Rattus norvegicus Nucleolar RNA helicase 2 (Ddx21)

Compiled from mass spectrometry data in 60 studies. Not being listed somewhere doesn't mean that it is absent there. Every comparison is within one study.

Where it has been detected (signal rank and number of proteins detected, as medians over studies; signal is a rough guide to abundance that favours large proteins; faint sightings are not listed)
- heart primordium: #110 of 7200 (1 study)
- primitive heart tube: #230 of 7100 (1 study)
- INS-1 832/13 cells: #180 of 3200 (1 study)
- thymus: #220 of 3800 (1 study)
- INS-1 cells: #260 of 5000 (1 study)
- astrocytes: #270 of 3700 (1 study)
- RCS cells: #550 of 3400 (1 study)
- neurointermediate lobe of pituitary: #930 of 7400 (2 studies, 910 to 950)
- INS-1E cells: #860 of 6300 (2 studies, 840 to 890)
- oligodendrocyte precursor cells: #660 of 3400 (1 study)
- spleen: #620 of 2600 (1 study)
- cardiomyocyte-neuron co-culture: #610 of 2500 (1 study)
- atrial cardiomyocytes: #840 of 4400 (1 study)
- bone marrow mesenchymal stromal cells: #1300 of 7300 (1 study)
- NR8383 cells: #1200 of 6000 (1 study)
- cortical neurons: #1400 of 4700 (1 study)
- ovary: #1000 of 2400 (1 study)
- cardiomyocytes: #1500 of 4700 (2 studies, 720 to 2200)
- glomerulus: #1800 of 6200 (1 study)
- C6 cells: #840 of 1300 (1 study)
- biotube graft: #940 of 1600 (1 study)
- lung: #1800 of 5100 (3 studies, 1400 to 2200)
- PC12 cells: #1700 of 3700 (2 studies, 1300 to 2000)
- prostate: #1800 of 3900 (1 study)
- liver: #1700 of 3400 (9 studies, middle half 990 to 2100)
- heart ventricle: #1400 of 2100 (1 study)
- kidney: #2400 of 6200 (4 studies, 1900 to 3300)
- heart: #2600 of 6500 (2 studies, 1900 to 3200)
- submandibular gland: #2200 of 4700 (1 study)
- lateral septum: #2000 of 3800 (1 study)
- testis: #2200 of 4200 (2 studies, 1900 to 2500)
- cerebellum molecular layer: #2700 of 5100 (1 study)
- left atrium: #2900 of 5600 (1 study)
- Sertoli cells: #2600 of 4400 (1 study)
- cultured neuronal cells: #3100 of 6300 (1 study)
- right ventricle: #2900 of 5300 (1 study)
- left ventricle: #2900 of 5400 (1 study)
- heart left ventricle: #2400 of 3900 (1 study)
- right atrium: #3000 of 5700 (1 study)
- hippocampus: #3600 of 8000 (3 studies, 3400 to 5200)
- kidney tubules: #3100 of 5900 (1 study)
- cerebellar white matter: #2900 of 4900 (1 study)
- spermatocytes: #3000 of 4300 (1 study)
- trigeminal ganglion: #3200 of 4800 (1 study)
- spinal cord: #3800 of 6000 (2 studies, 3100 to 4500)

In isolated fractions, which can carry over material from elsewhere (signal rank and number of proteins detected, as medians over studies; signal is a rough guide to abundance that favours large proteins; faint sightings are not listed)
- L6 myoblasts, membranes: #83 of 6200 (1 study)
- INS-1E cells, nucleus: #240 of 9300 (1 study)
- cultured neuronal cells, culture medium: #190 of 2900 (1 study)
- INS-1E cells, membranes: #440 of 9300 (1 study)
- liver, microsomes: #740 of 5400 (1 study)

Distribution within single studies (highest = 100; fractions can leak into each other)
- spleen 100, lung 27, liver 20, testis 16, down to brain 7
- fractions of INS-1E cells: nucleus 100, membranes 31, whole 13, cytoplasm 1

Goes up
- angiotumoroids of primary rat breast tumor cells co-cultured with adipose-derived microvascular fragments in low-attachment culture vs spheroids of rat adipose-derived microvascular fragments grown in low-attachment culture | angiotumoroid (tumor cells plus microvascular fragments) vs microvascular fragment spheroid | 1.5× (n=4)
- colonic epithelial cells isolated from male Wistar Munich rats | bile acid diet (1% w/w, 10 days) vs control diet | 1.5× (n=5)
- left ventricle of heart of adult male Wistar rats | LPS-induced septic shock vs saline control | 1.6× (n=6)
- left ventricular myocardium of adult male Sprague-Dawley rats | 4 h after 13.5 min ischemia-reperfusion vs early time point, without preconditioning | 1.7× (n=8)
- lung tissue of rats | 24 h after oleic acid vs before treatment | 1.8× (n=3)
- neonatal rat ventricular myocytes in culture | Tbx18 transduction vs GFP transduction | 1.7× (n=5)

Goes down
- membrane-enriched fraction of rat L6 myoblast cell line differentiated into myotubes | 1 day of differentiation vs undifferentiated myoblasts | 1.4× (n=3)
- membrane-enriched fraction of rat L6 myoblast cell line differentiated into myotubes | 3 days of differentiation vs undifferentiated myoblasts | 2× (n=3)
- membrane-enriched fraction of rat L6 myoblast cell line differentiated into myotubes | 7-day myotubes vs undifferentiated myoblasts | 2.4× (n=3)

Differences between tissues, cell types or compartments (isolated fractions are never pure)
- femoral bone tissue of rats | defect callus with scaffold vs contralateral bone, non-diabetic rats, 21 days | 1.3× lower (n=4)
- femoral bone tissue of rats | defect callus with scaffold vs contralateral bone, diabetic rats, 21 days | 1.4× lower (n=4)
- Rattus norvegicus INS-1E cells | cytoplasm vs total lysate | 35× lower (n=3)
- Rattus norvegicus INS-1E cells | membrane fraction vs total lysate | 1.8× higher (n=3)
- Rattus norvegicus INS-1E cells | nucleus vs total lysate | 7× higher (n=3)
- Rattus norvegicus | tubules vs glomeruli, after ex vivo perifusion | 3.1× lower (n=3)
- Rattus norvegicus | lung vs kidney | 1.7× higher (n=4)